Caenorhabditis elegans Propionyl Coenzyme A Carboxylase Beta subunit (pccb-1)

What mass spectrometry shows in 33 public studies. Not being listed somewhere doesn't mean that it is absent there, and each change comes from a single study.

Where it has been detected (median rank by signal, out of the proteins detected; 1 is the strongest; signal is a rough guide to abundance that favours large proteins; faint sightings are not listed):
  dauer larva	no. 130 of 3100 (1 study)
  whole worm	no. 140 of 1400 (1 study)
  larva	no. 220 of 3300 (1 study)
  L4 larva	no. 170 of 1700 (1 study)
  whole animal	no. 290 of 4300 (5 studies, 59 to 310)
  whole organism	no. 290 of 4100 (6 studies, 130 to 490)
  whole body (Caenorhabditis elegans with Salmonella enterica)	no. 92 of 320 (1 study)
  young adult	no. 290 of 3000 (4 studies, 120 to 320)
  whole body	no. 310 of 1800 (9 studies, middle half 140 to 410)
  intestine	no. 490 of 2100 (1 study)
  adult worm	no. 530 of 2100 (1 study)
  embryo	no. 560 of 1900 (1 study)
  gonad	no. 780 of 2500 (1 study)

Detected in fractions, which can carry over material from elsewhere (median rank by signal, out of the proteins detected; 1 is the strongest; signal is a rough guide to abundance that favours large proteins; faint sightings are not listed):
  whole-animal lysate, soluble fraction	no. 63 of 4000 (1 study)
  whole-animal lysate, insoluble fraction	no. 81 of 2700 (1 study)
  whole animal, insoluble fraction	no. 150 of 3900 (1 study)
  whole animal, polysomes	no. 540 of 2900 (1 study)

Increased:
  adult day 5 vs adult day 1, in single whole adult Caenorhabditis elegans worms: 1.7-fold (n=11)

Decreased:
  day 15 vs day 1 of adulthood, wild type, in whole adult C. elegans worms: 1.6-fold (n=4)

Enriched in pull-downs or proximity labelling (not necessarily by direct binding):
  SUTU-7::TurboID pull-down vs rab-3 promoter TurboID control pull-down, in streptavidin pull-downs from whole-worm lysates of Caenorhabditis elegans: 5.2-fold (n=3)

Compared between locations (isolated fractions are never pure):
  gonad vs intestine, single-worm tissue, in Caenorhabditis elegans: 2.7-fold lower (n=6)
  gonad vs intestine, tissue pooled from five worms, in Caenorhabditis elegans: 4.6-fold lower (n=4)
  gonad vs intestine, in Caenorhabditis elegans: 4.2-fold lower (n=3)